**Wdr48, WD repeat-containing protein 48, Mus musculus [Q8BH57]**

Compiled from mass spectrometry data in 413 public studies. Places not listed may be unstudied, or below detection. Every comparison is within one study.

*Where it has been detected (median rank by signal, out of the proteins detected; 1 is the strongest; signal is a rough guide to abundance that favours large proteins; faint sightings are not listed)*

* N9 microglia  no. 910 of 6300 (1 study)
* cortical astrocytes  no. 990 of 6500 (1 study)
* thalamus  no. 1200 of 8800 (1 study)
* NSC-34 cells  no. 1000 of 6300 (1 study)
* prefrontal cortex  no. 1400 of 5600 (4 studies, 920 to 2000)
* blood progenitor cells  no. 1700 of 8300 (1 study)
* ML-1 cells  no. 1600 of 7000 (1 study)
* late 2-cell embryo  no. 1400 of 5200 (2 studies, 1300 to 1500)
* B16-F10 cells  no. 1800 of 7400 (1 study)
* MH22a cells  no. 1700 of 6300 (1 study)
* hypothalamus  no. 1700 of 6300 (5 studies, 1400 to 3000)
* glomeruli  no. 2100 of 9700 (1 study)
* spinal cord stem cell cultures  no. 1500 of 4900 (1 study)
* bone marrow inflammatory monocytes  no. 1800 of 6700 (1 study)
* 8-cell embryo  no. 1400 of 3900 (2 studies, 1200 to 1500)
* glomerular endothelial cells  no. 1400 of 4000 (1 study)
* late 1-cell embryo  no. 1600 of 5200 (2 studies, 1400 to 1800)
* primary neurons  no. 2100 of 9200 (1 study)
* podocytes  no. 1700 of 5500 (2 studies, 1400 to 1900)
* MII oocytes  no. 1700 of 5200 (2 studies, 1500 to 1800)
* 4-cell embryo  no. 1400 of 3600 (2 studies)
* nucleus accumbens  no. 1700 of 5400 (1 study)
* striatum  no. 1800 of 5700 (7 studies, 1000 to 2500)
* embryonic cerebral cortex  no. 1900 of 6200 (2 studies, 1700 to 2100)
* lymph node T cells  no. 2000 of 7000 (1 study)
* corpus callosum  no. 1700 of 5100 (2 studies, 1700 to 1800)
* colon epithelium (Mus musculus with Citrobacter rodentium)  no. 1900 of 6300 (1 study)
* cerebral cortex  no. 1800 of 5600 (12 studies, middle half 1500 to 2200)
* brain  no. 1800 of 5700 (36 studies, middle half 1400 to 2200)
* lung fibroblasts  no. 2000 of 7100 (1 study)
* cortical neurons (Mus musculus with West Nile virus)  no. 1700 of 4800 (1 study)
* spermatocytes  no. 2100 of 7000 (1 study)
* mesangial cells  no. 1500 of 3500 (1 study)
* hippocampal graft (Homo sapiens with Mus musculus)  no. 2200 of 7600 (1 study)
* neural retina  no. 2000 of 6200 (2 studies, 1900 to 2100)
* olfactory bulb  no. 1800 of 5200 (2 studies, 1600 to 2000)
* embryo head  no. 2200 of 7400 (1 study)
* glomerulus  no. 2000 of 6200 (4 studies, 830 to 3600)
* E0771 cells  no. 2000 of 6000 (1 study)
* morula  no. 1700 of 4300 (2 studies, 1600 to 1800)
* anterior presomitic mesoderm  no. 2300 of 7500 (1 study)
* cerebellum  no. 2000 of 6000 (7 studies, 750 to 3400)
* frontal cortex  no. 2000 of 5400 (2 studies, 1600 to 2300)
* round spermatids  no. 2100 of 6100 (2 studies, 1800 to 2400)
* hippocampus  no. 1800 of 4500 (33 studies, middle half 1500 to 1900)
* full-grown oocytes  no. 1700 of 3800 (2 studies, 1600 to 1700)
* posterior presomitic mesoderm  no. 2300 of 7400 (1 study)
* liver sinusoidal endothelial cells  no. 2200 of 6500 (1 study)
* embryo  no. 2000 of 5400 (2 studies, 1600 to 2400)
* reticulocytes  no. 1200 of 2000 (1 study)
* somites  no. 2400 of 7500 (1 study)
* head  no. 2100 of 5800 (1 study)
* immortalized macrophages  no. 2000 of 4900 (1 study)
* lens fiber cells  no. 1300 of 2300 (1 study)
* neuroblastoma tumor  no. 2600 of 8200 (2 studies)
* testis  no. 2300 of 6600 (6 studies, 1800 to 2900)
* kidney glomerulus  no. 2700 of 8800 (1 study)
* blastocyst  no. 2100 of 5100 (2 studies, 1800 to 2400)
* forebrain excitatory neurons  no. 2000 of 4700 (1 study)
* mini-oocytes  no. 2300 of 6000 (1 study)
* spinal cord  no. 2100 of 5300 (2 studies, 1800 to 2400)
* cortex  no. 2200 of 5400 (2 studies, 1600 to 2700)
* midbrain  no. 2100 of 5100 (1 study)
* nucleus pulposus  no. 1900 of 4300 (1 study)
* Purkinje cells  no. 1500 of 2600 (1 study)
* spermatogonia  no. 2300 of 5900 (2 studies, 2200 to 2500)
* retinal progenitor cells  no. 2100 of 4700 (1 study)
* cancer-associated fibroblasts  no. 2300 of 5500 (1 study)
* activated B cells  no. 2700 of 7800 (2 studies, 2300 to 3100)
* 2-cell embryo  no. 1500 of 2200 (1 study)
* 1-cell embryo  no. 1500 of 2500 (1 study)
* ovary  no. 2800 of 7900 (1 study)
* cortical cultures (Mus musculus with Human alphaherpesvirus 1)  no. 2000 of 4100 (1 study)
* cortical neurons  no. 2400 of 5800 (6 studies, 1800 to 3200)
* diaphragm  no. 2500 of 6100 (1 study)
* liver endothelial cells  no. 2000 of 4100 (1 study)
* B cells  no. 2600 of 6800 (2 studies, 2000 to 3200)
* oocytes and preimplantation embryos  no. 1600 of 2600 (1 study)
* paw skin  no. 2700 of 6900 (2 studies, 1400 to 4000)
* preMegE bone marrow progenitors  no. 2100 of 4200 (1 study)
* colon epithelial cells  no. 2700 of 6800 (3 studies, 2200 to 3800)
* brain endothelial cells  no. 2600 of 6400 (2 studies, 2600 to 2700)
* forebrain  no. 2800 of 7600 (1 study)
* small intestine  no. 2500 of 6000 (2 studies, 2400 to 2700)
* large intestine  no. 2800 of 7300 (1 study)
* thoracic aorta  no. 2900 of 7900 (1 study)
* gonadal adipose tissue  no. 2700 of 6400 (1 study)
* astrocytes  no. 2800 of 6800 (2 studies, 2600 to 2900)
* NIH-3T3 cells  no. 2700 of 6800 (3 studies, 2700 to 3500)
* mIMCD-3 cells  no. 2400 of 5100 (2 studies, 1900 to 2900)
* hippocampal neurons  no. 2900 of 7300 (2 studies, 2600 to 3200)
* preCFU-E bone marrow progenitors  no. 2200 of 4400 (1 study)
* preosteoclasts  no. 2500 of 5600 (1 study)
* iKras PDAC cells  no. 2400 of 5100 (1 study)
* bone marrow neutrophils  no. 2200 of 4100 (2 studies, 2000 to 2300)
* IMG microglial cells  no. 3000 of 7700 (2 studies, 2500 to 3400)
* lung tumor  no. 2500 of 5500 (1 study)
* lung neutrophils  no. 2200 of 4200 (1 study)
* small intestine epithelium  no. 2400 of 4900 (1 study)
* dentate gyrus  no. 2100 of 3800 (2 studies, 1800 to 2400)
* cortical cultures  no. 2300 of 4200 (1 study)
* bone marrow pro/pre-B cells  no. 2200 of 4200 (1 study)
* retina  no. 2400 of 4800 (7 studies, 1100 to 3200)
* cardiomyocytes  no. 2700 of 5800 (2 studies, 2200 to 3100)
* dorsal root ganglion  no. 3100 of 7900 (3 studies, 3000 to 4100)
* MutuDC cells  no. 2800 of 6400 (1 study)
* inhibitory forebrain neurons  no. 2200 of 3800 (1 study)
* sciatic nerve  no. 2800 of 6400 (5 studies, 2200 to 3000)
* lung  no. 2800 of 6300 (12 studies, middle half 2400 to 3600)
* cortico-hippocampal neurons  no. 2200 of 3800 (1 study)
* oocytes  no. 2200 of 3700 (3 studies, 1800 to 3300)
* Neuro-2a cells  no. 3000 of 7200 (2 studies, 2900 to 3200)
* subcutaneous white adipose tissue  no. 2800 of 6100 (1 study)
* immortalized bone marrow-derived macrophages  no. 2600 of 5400 (2 studies, 2100 to 3200)
* kidney  no. 2800 of 5900 (16 studies, middle half 2600 to 3200)
* bone marrow  no. 3200 of 7600 (2 studies, 2800 to 3600)
* lung adenocarcinoma cells  no. 2700 of 5500 (1 study)
* hepatoma cells  no. 3400 of 8600 (1 study)
* muscle stem cells  no. 2800 of 5900 (2 studies, 2600 to 3100)
* hematopoietic progenitor cells  no. 3000 of 6600 (1 study)
* granulosa cells  no. 2100 of 3200 (1 study)
* heart left ventricle  no. 2700 of 5100 (2 studies, 2600 to 2800)
* T cells  no. 3100 of 6800 (2 studies)
* neocortex  no. 2700 of 5100 (1 study)
* primary myoblasts  no. 2900 of 6000 (1 study)
* bone marrow-derived macrophages  no. 3000 of 6300 (6 studies, 1900 to 4000)
* CD4+ T cells  no. 3200 of 7100 (6 studies, 2600 to 3400)
* pancreas  no. 3300 of 7400 (2 studies, 2500 to 4200)
* Ba/F3 cells  no. 2800 of 5300 (2 studies)
* pluripotent stem cells  no. 3200 of 7000 (1 study)
* LLC cells  no. 2900 of 5500 (1 study)
* hippocampal CA pyramidal cell layer  no. 2400 of 3800 (1 study)
* tenocytes  no. 3100 of 6200 (1 study)
* cardiac outflow tract  no. 3100 of 6200 (1 study)
* liver  no. 3100 of 6400 (31 studies, middle half 2900 to 3700)
* embryonic stem cells  no. 2800 of 5200 (17 studies, middle half 2600 to 3200)
* adipose tissue  no. 3200 of 6500 (1 study)
* small cell lung cancer cells  no. 3000 of 5700 (1 study)
* jejunum  no. 3400 of 7600 (2 studies, 3000 to 3900)
* CGR8 cells  no. 3100 of 6000 (1 study)
* embryonic fibroblasts  no. 3200 of 6500 (18 studies, middle half 2600 to 3800)
* Th2 cells  no. 3400 of 7200 (2 studies, 2400 to 4300)
* cytotoxic T cells  no. 3200 of 6600 (5 studies, 3100 to 3600)
* cultured hippocampal neurons  no. 2700 of 4400 (1 study)
* left atrium  no. 2900 of 5300 (2 studies, 2900 to 3000)
* hepatocytes  no. 3400 of 7100 (2 studies, 3300 to 3400)
* AML cells  no. 3000 of 5600 (1 study)
* kidney medullary cells  no. 2600 of 4200 (1 study)
* MEF cells  no. 2900 of 5100 (1 study)
* thymus  no. 3600 of 7800 (3 studies, 2400 to 3700)
* activated splenocytes  no. 2900 of 5000 (1 study)
* gonadal white adipocytes  no. 3600 of 7600 (1 study)
* CD8+ T cells  no. 3400 of 6800 (9 studies, middle half 3100 to 3800)
* BMA3.1A7 cells  no. 3100 of 5500 (1 study)
* epididymal white adipose tissue  no. 2800 of 4600 (2 studies, 2600 to 3100)
* intestinal epithelial cells  no. 3500 of 7300 (1 study)
* B16 cells  no. 3100 of 5600 (1 study)
* left ventricle  no. 2900 of 4900 (1 study)
* RAW264.7 cells  no. 3300 of 6200 (1 study)
* spinal cord macrophages  no. 3900 of 8400 (1 study)
* Th17 cells  no. 3300 of 6000 (1 study)
* brown adipose tissue  no. 2900 of 4700 (5 studies, 2300 to 4700)
* heart  no. 3300 of 6000 (5 studies, 2800 to 4800)
* J774A.1 cells  no. 3300 of 5900 (1 study)
* spleen  no. 3700 of 7500 (9 studies, middle half 2800 to 4200)
* right atrium  no. 3200 of 5500 (2 studies, 3100 to 3300)
* splenic red pulp macrophages  no. 3400 of 6400 (1 study)
* pancreatic islets  no. 3900 of 8500 (2 studies, 3700 to 4200)
* CLU177 cells  no. 2800 of 4100 (1 study)
* spinal cord neural stem cells  no. 3200 of 5400 (1 study)
* right ventricle  no. 3000 of 4900 (2 studies, 3000 to 3100)
* microglia  no. 3600 of 7000 (5 studies, 2000 to 3900)
* pancreatic cancer organoids  no. 3200 of 5100 (1 study)
* activated CD4+ T cells  no. 3000 of 4600 (2 studies, 2900 to 3100)
* macrophages  no. 3300 of 5500 (2 studies, 3100 to 3500)
* fibroblasts  no. 4000 of 7900 (1 study)
* distal colon  no. 3400 of 6000 (1 study)
* proximal colon  no. 3500 of 5900 (1 study)
* cultured microglia  no. 3800 of 7000 (1 study)
* colon  no. 4100 of 8200 (4 studies, 2800 to 5400)
* BV-2 cells  no. 3600 of 6200 (3 studies, 2300 to 3800)
* Hoxb8 progenitor cells  no. 3200 of 4800 (1 study)
* gastruloids  no. 3300 of 5000 (1 study)
* Hepa 1-6 cells  no. 3700 of 6100 (2 studies, 2200 to 5200)
* blood myeloid cells  no. 3700 of 6000 (1 study)
* peritoneal macrophages  no. 4000 of 6800 (1 study)
* kidney tubules  no. 3800 of 6100 (2 studies, 3500 to 4100)
* LM3 cells  no. 3700 of 5800 (1 study)
* stomach  no. 4300 of 7700 (3 studies, 3000 to 4800)
* mast cells  no. 4100 of 6600 (1 study)
* pancreatic epithelial cells  no. 3700 of 5400 (1 study)
* γδT17 cells  no. 4000 of 6100 (1 study)
* ileum  no. 4100 of 6100 (1 study)
* pancreatic cancer cells  no. 4500 of 7100 (1 study)
* subcutaneous adipose tissue  no. 5200 of 8700 (1 study)
* visceral adipose tissue  no. 5300 of 8700 (1 study)
* MIN6 cells  no. 5300 of 8300 (1 study)
* C2C12 cells  no. 5000 of 7200 (1 study)
* intestine  no. 5400 of 8000 (1 study)

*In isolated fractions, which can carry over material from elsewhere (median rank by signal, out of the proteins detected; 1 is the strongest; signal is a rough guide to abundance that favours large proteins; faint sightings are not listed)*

* cerebral cortex, synaptoneurosomes  no. 1100 of 8600 (1 study)
* cancer-associated fibroblasts, culture medium  no. 820 of 3400 (1 study)
* hippocampus, synaptosomes  no. 1100 of 4800 (1 study)
* MH-S cells, extracellular vesicles  no. 1100 of 4300 (1 study)
* cerebral cortex, synaptosomes  no. 1200 of 4800 (1 study)
* brain, membranes  no. 1100 of 4300 (2 studies)
* brain, synaptoneurosomes  no. 1200 of 4300 (1 study)
* spinal cord, insoluble fraction  no. 1100 of 3800 (1 study)
* brain endothelial cells, extracellular vesicles  no. 1400 of 4900 (1 study)
* lung, nuclear extract  no. 1800 of 7400 (1 study)
* striatum, synaptosomes  no. 2300 of 7800 (1 study)
* brain microvessels, microvascular fragments  no. 2700 of 9100 (1 study)

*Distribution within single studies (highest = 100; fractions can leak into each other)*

* brain 100, kidney 52, liver 43
* brain 100, kidney 58, liver 46
* brain 100, lung 61, gonadal adipose tissue 47, large intestine 46, down to liver 30
* paw skin 100, dorsal spinal cord 39, sciatic nerve 37, dorsal root ganglion 37
* fractions of 4T1 cells: motile vesicles 100, small extracellular vesicles 62, large extracellular vesicles 42, 2800 g pellet 31, down to blebbisomes 25

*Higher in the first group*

* rapamycin vs no rapamycin, both with anti-IgM + anti-CD40 + IL-4 — primary B cells from mouse lymph nodes, activated in culture — 1.8-fold (n=3)
* activated vs naive — primary B cells from mouse lymph nodes — 1.6-fold (n=3)
* LPS and IL-4 (24 h) vs naive — CD19+ B cells sorted from lymph nodes of adult C57BL/6 mice — 2-fold (n=3)
* anti-CD40 + IL-4 (40 h) vs naive — B cells purified from lymph nodes of adult C57BL/6 mice — 2.2-fold (n=3)
* anti-IgM (40 h) vs naive — B cells purified from lymph nodes of adult C57BL/6 mice — 2.2-fold (n=3)
* anti-IgM + anti-CD40 (40 h) vs naive — B cells purified from lymph nodes of adult C57BL/6 mice — 1.8-fold (n=3)
* anti-IgM + anti-CD40 + IL-4 (40 h) vs naive — B cells purified from lymph nodes of adult C57BL/6 mice — 3-fold (n=3)
* anti-IgM + IL-4 (40 h) vs naive — B cells purified from lymph nodes of adult C57BL/6 mice — 2.8-fold (n=3)
* aged vs postnatal day 25 — brain of mice — 3.4-fold (n=3)
* CD3/CD28 stimulation for 48 h vs not stimulated, Foxk1 knockout — CD8+ T cells from wild-type mice — 2.1-fold (n=4)
* day 3 vs day 0 of reprogramming, wild-type — mouse embryonic fibroblasts and early iPSC colonies during reprogramming with Yamanaka factors — 2-fold (n=3)
* Slc33a1 knockout with empty vector vs Slc33a1 cDNA add-back — Slc33a1 knockout KPK mouse lung cancer cells — 1.3-fold (n=3)
* Ndufs4 knockout vs non-targeting control — allograft tumors of mouse melanoma cells grown in C57BL/6 mice — 1.5-fold (n=4)

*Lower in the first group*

* TLR9 ligand added vs none, in wild-type B cells stimulated with anti-IgM and anti-CD40 — splenic CD23+ B cells from mice, purified and stimulated in vitro — 1.3-fold (n=4)
* TLR9 ligand added vs none, in Rock1 knockout B cells stimulated with anti-IgM and anti-CD40 — splenic CD23+ B cells from mice, purified and stimulated in vitro — 1.4-fold (n=4)
* Ant2 knockout vs wild type — CD8 T cells from spleen of mice — quantified only in Wild type (n=5)
* insulin glargine vs vehicle, in Atm knockout — cerebellum of adult mice — 2.1-fold (n=3)
* wild-type C. rodentium-attached cells (6 dpi) vs uninfected — EpCAM+ colonic epithelial cells sorted from distal colon of C57BL/6 mice — 1.4-fold (n=3)
* CRM12 C. rodentium-attached cells (6 dpi) vs uninfected — EpCAM+ colonic epithelial cells sorted from distal colon of C57BL/6 mice — 1.4-fold (n=3)
* Pam3CSK4 (100 ng/mL, 6 h) vs untreated — immortalized bone-marrow-derived macrophages from mice — 2.1-fold (n=3)
* transfected Kdo2-lipid A (1 ng/mL, 24 h) vs untreated — immortalized bone-marrow-derived macrophages from mice — 2.7-fold (n=3)
* Pam3CSK4 priming then transfected lipid IVa vs untreated — immortalized bone-marrow-derived macrophages from mice — 1.7-fold (n=3)
* LPS (24 h) vs untreated — immortalized mouse macrophages (wild type) — 1.5-fold (n=3)
* LPS (6 h) vs untreated, in MARCKS knockout cells — immortalized mouse macrophages with CRISPR MARCKS knockout — 2-fold (n=3)
* LPS (24 h) vs untreated, in MARCKS knockout cells — immortalized mouse macrophages with CRISPR MARCKS knockout — 1.5-fold (n=3)
* 4F mini-oocytes (day 21) vs in vivo fully grown oocytes — oocyte-like cells (mini-oocytes) induced in culture from mouse embryonic stem cells vs fully grown oocytes collected from ovaries of mice — 1.6-fold (n=3)
* 8F mini-oocytes (day 21) vs in vivo fully grown oocytes — oocyte-like cells (mini-oocytes) induced in culture from mouse embryonic stem cells vs fully grown oocytes collected from ovaries of mice — 2.7-fold (n=3)

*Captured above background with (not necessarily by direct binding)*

* FLAG-C18ORF25 pull-down vs FLAG-GFP alone, basal state — anti-FLAG pull-downs from mouse C2C12 myotubes expressing FLAG-C18ORF25 vs anti-FLAG pull-downs from mouse C2C12 myotubes expressing FLAG-GFP — 10-fold (n=4)
* HOXA5 pull-down vs IgG control — chromatin immunoprecipitates from formaldehyde-crosslinked lung of C57BL/6N mice — quantified only in HOXA5 (n=4)
* TMEM192-3xHA anti-HA LysoIP vs untagged background, cells expressing human APOE3 — anti-HA lysosome immunoprecipitates from mouse Neuro-2a neuroblastoma cells — 9.7-fold (n=3)

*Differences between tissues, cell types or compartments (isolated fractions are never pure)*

* MoVes vs small EVs — extracellular vesicles from mouse 4T1 breast cancer cells — 1.8-fold higher (n=3)
* MoVes vs large EVs — extracellular vesicles from mouse 4T1 breast cancer cells — 2.1-fold higher (n=3)
* brain capillary fraction vs whole brain lysate — Mus musculus — 1.8-fold lower (n=4)
* isolated brain endothelial cells vs full brain tissue — Mus musculus — 2.1-fold lower (n=4)
* kidney vs brain — Mus musculus — 2-fold lower (n=2)
* kidney vs brain — Mus musculus — 1.7-fold lower (n=2)
* liver vs brain — Mus musculus — 2.3-fold lower (n=2)
* liver vs brain — Mus musculus — 2.2-fold lower (n=2)
* lung vs liver, ZT7 — Mus musculus nuclear extract — 2.4-fold higher (n=3)
* nucleus vs whole cell input — mouse neural stem cells — 1.5-fold higher (n=4)
* TIS vs parental cell lysate — Mus musculus T-cell blasts — 11-fold higher (n=3)

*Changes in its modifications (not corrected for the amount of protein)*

* S335 phosphorylation (Q8BH57): ruxolitinib and EPO vs EPO alone, wild-type JAK2 — mouse Ba/F3 pro-B cells expressing JAK2 — 2.4-fold higher (n=4)
* S335 phosphorylation (Q8BH57): Fgfr2 lacking exon 18 overexpression vs GFP — mouse NMuMG mammary epithelial cells stably expressing the indicated construct — 1.8-fold lower (n=4)
* S335 phosphorylation (Q8BH57): Fgfr2 lacking exon 18 vs full-length Fgfr2 — mouse NMuMG mammary epithelial cells stably expressing the indicated construct — 1.6-fold lower (n=4)
* S335 phosphorylation (Q8BH57): Fgfr2 lacking exon 18 fused to Bicc1 vs full-length Fgfr2 fused to Bicc1 — mouse NMuMG mammary epithelial cells stably expressing the indicated construct — 2-fold lower (n=3)
* T614 phosphorylation (Q8BH57): dexamethasone vs untreated, both insulin-stimulated — mouse 3T3-L1 adipocytes differentiated in culture — 2.5-fold higher (n=4)
* Y506 phosphotyrosine (Q8BH57): Fgfr2 lacking exon 18 vs full-length Fgfr2 — mouse NMuMG mammary epithelial cells stably expressing the indicated construct — 2-fold higher (n=3)